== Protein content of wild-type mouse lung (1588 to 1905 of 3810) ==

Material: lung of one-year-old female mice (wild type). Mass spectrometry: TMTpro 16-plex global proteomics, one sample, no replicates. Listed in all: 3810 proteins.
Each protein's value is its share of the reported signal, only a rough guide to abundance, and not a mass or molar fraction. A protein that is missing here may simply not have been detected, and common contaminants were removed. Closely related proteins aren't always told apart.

• Stk10 – Serine/threonine-protein kinase 10	74 ppm
• Mycbp – c-Myc-binding protein	74 ppm
• Appl1 – DCC-interacting protein 13-alpha	74 ppm
• Lman2 – Vesicular integral-membrane protein VIP36	74 ppm
• Ctsa – Lysosomal protective protein	74 ppm
• Ptgr3 – Prostaglandin reductase-3	74 ppm
• Snap47 – Synaptosomal-associated protein 47	73 ppm
• Pfdn1 – Prefoldin subunit 1	73 ppm
• Psme3 – Proteasome activator complex subunit 3	73 ppm
• Aqp1 – Aquaporin-1	73 ppm
• Iigp1 – Interferon-inducible GTPase 1	73 ppm
• Vbp1 – Prefoldin subunit 3	73 ppm
• Srprb – Signal recognition particle receptor subunit beta	73 ppm
• Spcs3 – Signal peptidase complex subunit 3	73 ppm
• Gstt3 – Glutathione S-transferase theta-3	72 ppm
• Pcbd1 – Pterin-4-alpha-carbinolamine dehydratase	72 ppm
• Lxn – Latexin	72 ppm
• Ensa – Alpha-endosulfine	72 ppm
• Tfam – Transcription factor A, mitochondrial	72 ppm
• Rabgap1 – Rab GTPase-activating protein 1	72 ppm
• Slc16a1 – Monocarboxylate transporter 1	72 ppm
• Snrpd2 – Small nuclear ribonucleoprotein Sm D2	72 ppm
• Coq9 – Ubiquinone biosynthesis protein COQ9, mitochondrial	72 ppm
• Mettl26 – Methyltransferase-like 26	72 ppm
• Nmt1 – Glycylpeptide N-tetradecanoyltransferase 1	72 ppm
• Lifr – Leukemia inhibitory factor receptor	72 ppm
• Gga1 – ADP-ribosylation factor-binding protein GGA1	72 ppm
• Cgnl1 – Cingulin-like protein 1	72 ppm
• Gale – UDP-glucose 4-epimerase	72 ppm
• Psmb8 – Proteasome subunit beta type-8	72 ppm
• Lsm7 – U6 snRNA-associated Sm-like protein LSm7	72 ppm
• Bub3 – Mitotic checkpoint protein BUB3	71 ppm
• Vps45 – Vacuolar protein sorting-associated protein 45	71 ppm
• Cask – Peripheral plasma membrane protein CASK	71 ppm
• Cadm1 – Cell adhesion molecule 1	71 ppm
• Scrib – Protein scribble homolog	71 ppm
• Plekho2 – Pleckstrin homology domain-containing family O member 2	71 ppm
• Eif3h – Eukaryotic translation initiation factor 3 subunit H	71 ppm
• U2surp – U2 snRNP-associated SURP motif-containing protein	71 ppm
• Cops6 – COP9 signalosome complex subunit 6	71 ppm
• Aimp1 – Aminoacyl tRNA synthase complex-interacting multifunctional protein 1	71 ppm
• Acsf3 – Malonate--CoA ligase ACSF3, mitochondrial	71 ppm
• Nln – Neurolysin, mitochondrial	71 ppm
• Dnajb6 – DnaJ homolog subfamily B member 6	71 ppm
• Icam2 – Intercellular adhesion molecule 2	70 ppm
• Stat5a – Signal transducer and activator of transcription 5A	70 ppm
• Cdh2 – Cadherin-2	70 ppm
• Glrx – Glutaredoxin-1	70 ppm
• Lgmn – Legumain	70 ppm
• Atxn2 – Ataxin-2	69 ppm
• Dglucy – D-glutamate cyclase, mitochondrial	69 ppm
• Rbmxl1 – RNA binding motif protein, X-linked-like-1	69 ppm
• Ctss – Cathepsin S	69 ppm
• Msi2 – RNA-binding protein Musashi homolog 2	69 ppm
• Plcd1 – 1-phosphatidylinositol 4,5-bisphosphate phosphodiesterase delta-1	69 ppm
• Rhot1 – Mitochondrial Rho GTPase 1	69 ppm
• Arf6 – ADP-ribosylation factor 6	69 ppm
• Tpp1 – Tripeptidyl-peptidase 1	69 ppm
• Nit1 – Deaminated glutathione amidase	69 ppm
• Uba5 – Ubiquitin-like modifier-activating enzyme 5	69 ppm
• Col6a6 – Collagen alpha-6(VI) chain	69 ppm
• Mtx1 – Metaxin-1	69 ppm
• Cdc42bpg – Serine/threonine-protein kinase MRCK gamma	69 ppm
• Cd81 – CD81 antigen	69 ppm
• Map2k2 – Dual specificity mitogen-activated protein kinase kinase 2	69 ppm
• Mthfd1l – Monofunctional C1-tetrahydrofolate synthase, mitochondrial	69 ppm
• Ssr4 – Translocon-associated protein subunit delta	69 ppm
• Mta2 – Metastasis-associated protein MTA2	69 ppm
• Ube3a – Ubiquitin-protein ligase E3A	69 ppm
• Dguok – Deoxyguanosine kinase, mitochondrial	68 ppm
• Abcb8 – Mitochondrial potassium channel ATP-binding subunit	68 ppm
• Ddx42 – ATP-dependent RNA helicase DDX42	68 ppm
• Mpst – 3-mercaptopyruvate sulfurtransferase	68 ppm
• Rexo2 – Oligoribonuclease, mitochondrial	68 ppm
• Ero1a – ERO1-like protein alpha	68 ppm
• Parvb – Beta-parvin	68 ppm
• Rmdn3 – Regulator of microtubule dynamics protein 3	67 ppm
• Adhfe1 – Hydroxyacid-oxoacid transhydrogenase, mitochondrial	67 ppm
• Hspb6 – Heat shock protein beta-6	67 ppm
• Jchain – Immunoglobulin J chain	67 ppm
• Fam162a – Protein FAM162A	67 ppm
• Cavin3 – Caveolae-associated protein 3	67 ppm
• Eif3k – Eukaryotic translation initiation factor 3 subunit K	67 ppm
• Ncstn – Nicastrin	67 ppm
• Iqsec1 – IQ motif and SEC7 domain-containing protein 1	67 ppm
• Lnpep – Leucyl-cystinyl aminopeptidase	67 ppm
• Prkcd – Protein kinase C delta type	67 ppm
• Ndufb4 – NADH dehydrogenase [ubiquinone] 1 beta subcomplex subunit 4	67 ppm
• Abhd11 – sn-1-specific diacylglycerol lipase ABHD11	67 ppm
• Bcl2l1 – Bcl-2-like protein 1	67 ppm
• Lamtor3 – Ragulator complex protein LAMTOR3	67 ppm
• Gusb – Beta-glucuronidase	67 ppm
• Ccar2 – Cell cycle and apoptosis regulator protein 2	67 ppm
• Fhod1 – FH1/FH2 domain-containing protein 1	67 ppm
• Dap3 – Small ribosomal subunit protein mS29	67 ppm
• Arf4 – ADP-ribosylation factor 4	67 ppm
• Plxnb2 – Plexin-B2	66 ppm
• Ncbp2 – Nuclear cap-binding protein subunit 2	66 ppm
• Snx12 – Sorting nexin-12	66 ppm
• Luc7l3 – Luc7-like protein 3	66 ppm
• Ppp2r5e – Serine/threonine-protein phosphatase 2A 56 kDa regulatory subunit epsilon isoform	66 ppm
• Rpl15 – Large ribosomal subunit protein eL15	66 ppm
• Srp68 – Signal recognition particle subunit SRP68	66 ppm
• Ctnna2 – Catenin alpha-2	66 ppm
• Wdr37 – WD repeat-containing protein 37	66 ppm
• Snap23 – Synaptosomal-associated protein 23	66 ppm
• Naaa – N-acylethanolamine-hydrolyzing acid amidase	66 ppm
• Relch – RAB11-binding protein RELCH	66 ppm
• Rab8b – Ras-related protein Rab-8B	66 ppm
• Fn3krp – Ketosamine-3-kinase	66 ppm
• Agt – Angiotensinogen	66 ppm
• Tom1 – Target of Myb1 membrane trafficking protein	65 ppm
• Dnaja4 – DnaJ homolog subfamily A member 4	65 ppm
• Bckdha – 2-oxoisovalerate dehydrogenase subunit alpha, mitochondrial	65 ppm
• Glrx5 – Glutaredoxin-related protein 5, mitochondrial	65 ppm
• Nucb2 – Nucleobindin-2	65 ppm
• Nlrx1 – NLR family member X1	65 ppm
• Kynu – Kynureninase	65 ppm
• Eif1 – Eukaryotic translation initiation factor 1	65 ppm
• Mecr – Enoyl-[acyl-carrier-protein] reductase, mitochondrial	65 ppm
• Vac14 – Protein VAC14 homolog	65 ppm
• Ndufb6 – NADH dehydrogenase [ubiquinone] 1 beta subcomplex subunit 6	65 ppm
• Mavs – Mitochondrial antiviral-signaling protein	65 ppm
• Abracl – Costars family protein ABRACL	65 ppm
• Itch – E3 ubiquitin-protein ligase Itchy	65 ppm
• Nudt2 – Bis(5'-nucleosyl)-tetraphosphatase [asymmetrical]	65 ppm
• Ptpn23 – Tyrosine-protein phosphatase non-receptor type 23	64 ppm
• Atxn2l – Ataxin-2-like protein	64 ppm
• Pacsin3 – Protein kinase C and casein kinase II substrate protein 3	64 ppm
• F11r – Junctional adhesion molecule A	64 ppm
• Hook3 – Protein Hook homolog 3	64 ppm
• Ahcyl2 – Putative adenosylhomocysteinase 3	64 ppm
• Mcu – Calcium uniporter protein, mitochondrial	64 ppm
• Sh3kbp1 – SH3 domain-containing kinase-binding protein 1	64 ppm
• Rab8a – Ras-related protein Rab-8A	64 ppm
• Gpt2 – Alanine aminotransferase 2	64 ppm
• Ptbp3 – Polypyrimidine tract-binding protein 3	63 ppm
• Tmem109 – Voltage-gated monoatomic cation channel TMEM109	63 ppm
• Glb1 – Beta-galactosidase	63 ppm
• Ybx3 – Y-box-binding protein 3	63 ppm
• Ube2k – Ubiquitin-conjugating enzyme E2 K	63 ppm
• Spg7 – Mitochondrial inner membrane m-AAA protease component paraplegin	63 ppm
• Cyp27a1 – Sterol 26-hydroxylase, mitochondrial	63 ppm
• Ccdc88a – Girdin	63 ppm
• Src – Proto-oncogene tyrosine-protein kinase Src	63 ppm
• Plscr3 – Phospholipid scramblase 3	63 ppm
• Guk1 – Guanylate kinase	63 ppm
• Ca8 – Carbonic anhydrase-related protein	63 ppm
• Nup62 – Nuclear pore glycoprotein p62	63 ppm
• Sec13 – Protein SEC13 homolog	63 ppm
• Emb – Embigin	62 ppm
• Ccz1 – Vacuolar fusion protein CCZ1 homolog	62 ppm
• Azgp1 – Zinc-alpha-2-glycoprotein	62 ppm
• Lzic – Protein LZIC	62 ppm
• Iscu – Iron-sulfur cluster assembly enzyme ISCU	62 ppm
• Rpl29 – Large ribosomal subunit protein eL29	62 ppm
• Chmp4b – Charged multivesicular body protein 4b	62 ppm
• Smap – Small acidic protein	62 ppm
• Arhgef2 – Rho guanine nucleotide exchange factor 2	62 ppm
• Rpl17 – Large ribosomal subunit protein uL22	62 ppm
• Ndufb8 – NADH dehydrogenase [ubiquinone] 1 beta subcomplex subunit 8, mitochondrial	62 ppm
• Magohb – Protein mago nashi homolog 2	62 ppm
• Tsnax – Translin-associated protein X	62 ppm
• Slc12a7 – Solute carrier family 12 member 7	62 ppm
• Tcea1 – Transcription elongation factor A protein 1	62 ppm
• Wdr44 – WD repeat-containing protein 44	62 ppm
• Gcat – 2-amino-3-ketobutyrate coenzyme A ligase, mitochondrial	61 ppm
• Stx5 – Syntaxin-5	61 ppm
• Lancl2 – LanC-like protein 2	61 ppm
• Acp6 – Lysophosphatidic acid phosphatase type 6	61 ppm
• Cope – Coatomer subunit epsilon	61 ppm
• Copz1 – Coatomer subunit zeta-1	61 ppm
• Plpp3 – Phospholipid phosphatase 3	61 ppm
• Rab27b – Ras-related protein Rab-27B	61 ppm
• Sltm – SAFB-like transcription modulator	61 ppm
• Rpl28 – Large ribosomal subunit protein eL28	61 ppm
• Trappc4 – Trafficking protein particle complex subunit 4	61 ppm
• Mob4 – MOB-like protein phocein	61 ppm
• Pfas – Phosphoribosylformylglycinamidine synthase	61 ppm
• Hebp1 – Heme-binding protein 1	61 ppm
• Cab39l – Calcium-binding protein 39-like	61 ppm
• Mtfr1l – Mitochondrial fission regulator 1-like	61 ppm
• Rps6ka1 – Ribosomal protein S6 kinase alpha-1	61 ppm
• Kras – GTPase KRas	61 ppm
• Fadd – FAS-associated death domain protein	61 ppm
• Ehbp1 – EH domain-binding protein 1	61 ppm
• Tmem33 – Transmembrane protein 33	61 ppm
• Carhsp1 – Calcium-regulated heat stable protein 1	60 ppm
• Eif4e – Eukaryotic translation initiation factor 4E	60 ppm
• Fundc2 – FUN14 domain-containing protein 2	60 ppm
• Ctps1 – CTP synthase 1	60 ppm
• Aimp2 – Aminoacyl tRNA synthase complex-interacting multifunctional protein 2	60 ppm
• Rwdd1 – RWD domain-containing protein 1	60 ppm
• Cars1 – Cysteine--tRNA ligase, cytoplasmic	60 ppm
• Ubtf – Nucleolar transcription factor 1	60 ppm
• Eng – Endoglin	60 ppm
• Csk – Tyrosine-protein kinase CSK	60 ppm
• Coasy – Bifunctional coenzyme A synthase	60 ppm
• Tuba8 – Tubulin alpha-8 chain	60 ppm
• Parp3 – Protein mono-ADP-ribosyltransferase PARP3	60 ppm
• Tor1aip1 – Torsin-1A-interacting protein 1	60 ppm
• Rbm14 – RNA-binding protein 14	60 ppm
• Prpf40a – Pre-mRNA-processing factor 40 homolog A	59 ppm
• Kif13a – Kinesin-like protein KIF13A	59 ppm
• Atp5mf – ATP synthase F(0) complex subunit f, mitochondrial	59 ppm
• Dip2b – Disco-interacting protein 2 homolog B	59 ppm
• Htatip2 – Protein HTATIP2	59 ppm
• Rbm8a – RNA-binding protein 8A	59 ppm
• Mtch2 – Mitochondrial carrier homolog 2	59 ppm
• Lmod1 – Leiomodin-1	59 ppm
• Sec23ip – SEC23-interacting protein	59 ppm
• Armt1 – Damage-control phosphatase ARMT1	59 ppm
• Dhrs1 – Dehydrogenase/reductase SDR family member 1	59 ppm
• Rpl14 – Large ribosomal subunit protein eL14	59 ppm
• Pdcd6 – Programmed cell death protein 6	59 ppm
• Inpp5k – Inositol polyphosphate 5-phosphatase K	59 ppm
• Mrps27 – Small ribosomal subunit protein mS27	59 ppm
• Dnajc11 – DnaJ homolog subfamily C member 11	59 ppm
• Cisd2 – CDGSH iron-sulfur domain-containing protein 2	59 ppm
• Ccdc90b – Coiled-coil domain-containing protein 90B, mitochondrial	58 ppm
• Fam91a1 – Protein FAM91A1	58 ppm
• Git1 – ARF GTPase-activating protein GIT1	58 ppm
• Hint2 – Adenosine 5'-monophosphoramidase HINT2	58 ppm
• Chmp2a – Charged multivesicular body protein 2a	58 ppm
• Dkc1 – H/ACA ribonucleoprotein complex subunit DKC1	58 ppm
• Map7d1 – MAP7 domain-containing protein 1	58 ppm
• Edf1 – Endothelial differentiation-related factor 1	58 ppm
• F12 – Coagulation factor XII	58 ppm
• Atl2 – Atlastin-2	58 ppm
• Tbca – Tubulin-specific chaperone A	58 ppm
• Pdk1 – [Pyruvate dehydrogenase (acetyl-transferring)] kinase isozyme 1, mitochondrial	57 ppm
• Cox6a1 – Cytochrome c oxidase subunit 6A1, mitochondrial	57 ppm
• Alg2 – Alpha-1,3/1,6-mannosyltransferase ALG2	57 ppm
• Rhot2 – Mitochondrial Rho GTPase 2	57 ppm
• Abcb1a – ATP-dependent translocase ABCB1	57 ppm
• Rab11fip5 – Rab11 family-interacting protein 5	57 ppm
• Ralb – Ras-related protein Ral-B	57 ppm
• Tm9sf3 – Transmembrane 9 superfamily member 3	57 ppm
• Il16 – Pro-interleukin-16	57 ppm
• Drg1 – Developmentally-regulated GTP-binding protein 1	57 ppm
• Nccrp1 – F-box only protein 50	57 ppm
• Srsf2 – Serine/arginine-rich splicing factor 2	57 ppm
• Parp1 – Poly [ADP-ribose] polymerase 1	57 ppm
• Ppt1 – Palmitoyl-protein thioesterase 1	57 ppm
• Kif1a – Kinesin-like protein KIF1A	57 ppm
• Gnai3 – Guanine nucleotide-binding protein G(i) subunit alpha-3	57 ppm
• Psmd9 – 26S proteasome non-ATPase regulatory subunit 9	57 ppm
• Ap3m1 – AP-3 complex subunit mu-1	57 ppm
• Lin7a – Protein lin-7 homolog A	57 ppm
• Vamp5 – Vesicle-associated membrane protein 5	57 ppm
• Cops8 – COP9 signalosome complex subunit 8	56 ppm
• Rab5b – Ras-related protein Rab-5B	56 ppm
• Smap2 – Stromal membrane-associated protein 2	56 ppm
• Reep5 – Receptor expression-enhancing protein 5	56 ppm
• Rpl22 – Large ribosomal subunit protein eL22	56 ppm
• Nck2 – Cytoplasmic protein NCK2	56 ppm
• Eif3m – Eukaryotic translation initiation factor 3 subunit M	56 ppm
• Tollip – Toll-interacting protein	56 ppm
• Map2k4 – Dual specificity mitogen-activated protein kinase kinase 4	56 ppm
• Nhlrc2 – NHL repeat-containing protein 2	56 ppm
• Skt – Sickle tail protein	56 ppm
• Ociad1 – OCIA domain-containing protein 1	56 ppm
• Ppih – Peptidyl-prolyl cis-trans isomerase H	56 ppm
• Sdf2l1 – Stromal cell-derived factor 2-like protein 1	56 ppm
• Sf3a3 – Splicing factor 3A subunit 3	56 ppm
• Slc8a1 – Sodium/calcium exchanger 1	56 ppm
• Rnf213 – E3 ubiquitin-protein ligase RNF213	56 ppm
• Camk1 – Calcium/calmodulin-dependent protein kinase type 1	56 ppm
• Slc30a9 – Proton-coupled zinc antiporter SLC30A9, mitochondrial	55 ppm
• Eif2a – Eukaryotic translation initiation factor 2A	55 ppm
• Rer1 – Protein RER1	55 ppm
• Dmtn – Dematin	55 ppm
• Dera – Deoxyribose-phosphate aldolase	55 ppm
• Mybbp1a – Myb-binding protein 1A	55 ppm
• Rpl24 – Large ribosomal subunit protein eL24	55 ppm
• Limd2 – LIM domain-containing protein 2	55 ppm
• Rpl13a – Large ribosomal subunit protein uL13	55 ppm
• Lgals9 – Galectin-9	55 ppm
• L2hgdh – L-2-hydroxyglutarate dehydrogenase, mitochondrial	55 ppm
• Cisd3 – CDGSH iron-sulfur domain-containing protein 3, mitochondrial	55 ppm
• Srsf5 – Serine/arginine-rich splicing factor 5	55 ppm
• Psmb10 – Proteasome subunit beta type-10	55 ppm
• Arl6ip5 – PRA1 family protein 3	55 ppm
• Alyref – THO complex subunit 4	55 ppm
• Trim25 – E3 ubiquitin/ISG15 ligase TRIM25	55 ppm
• Pip4p1 – Type 1 phosphatidylinositol 4,5-bisphosphate 4-phosphatase	55 ppm
• Cdc5l – Cell division cycle 5-like protein	55 ppm
• Ubqln2 – Ubiquilin-2	55 ppm
• Xpnpep2 – Xaa-Pro aminopeptidase 2	55 ppm
• Mgll – Monoglyceride lipase	55 ppm
• Ilkap – Integrin-linked kinase-associated serine/threonine phosphatase 2C	54 ppm
• Aldh3a1 – Aldehyde dehydrogenase, dimeric NADP-preferring	54 ppm
• Cdk5 – Cyclin-dependent kinase 5	54 ppm
• Epn1 – Epsin-1	54 ppm
• Pitpnb – Phosphatidylinositol transfer protein beta isoform	54 ppm
• Scamp2 – Secretory carrier-associated membrane protein 2	54 ppm
• Tbcd – Tubulin-specific chaperone D	54 ppm
• Nop56 – Nucleolar protein 56	54 ppm
• FAM120A – Constitutive coactivator of PPAR-gamma-like protein 1	54 ppm
• Ctbp2 – C-terminal-binding protein 2	54 ppm
• Serpina10 – Protein Z-dependent protease inhibitor	54 ppm
• Nfu1 – NFU1 iron-sulfur cluster scaffold homolog, mitochondrial	54 ppm
• Atp6v1b1 – V-type proton ATPase subunit B, kidney isoform	54 ppm
• Clasp1 – CLIP-associating protein 1	54 ppm
• Pcna – Proliferating cell nuclear antigen	54 ppm
• Rai14 – Ankycorbin	54 ppm
• Drg2 – Developmentally-regulated GTP-binding protein 2	53 ppm
• Wfs1 – Wolframin	53 ppm
• Cluh – Clustered mitochondria protein homolog	53 ppm
• Cbr4 – 3-oxoacyl-[acyl-carrier-protein] reductase	53 ppm
• Atad1 – Outer mitochondrial transmembrane helix translocase	53 ppm
• Birc6 – Dual E2 ubiquitin-conjugating enzyme/E3 ubiquitin-protein ligase BIRC6	53 ppm
• Setd3 – Actin-histidine N-methyltransferase	53 ppm
• Mecp2 – Methyl-CpG-binding protein 2	53 ppm
• Fdx1 – Adrenodoxin, mitochondrial	53 ppm
• Bckdhb – 2-oxoisovalerate dehydrogenase subunit beta, mitochondrial	53 ppm
• Rbpms – RNA-binding protein with multiple splicing	53 ppm
• Snrpe – Small nuclear ribonucleoprotein E	53 ppm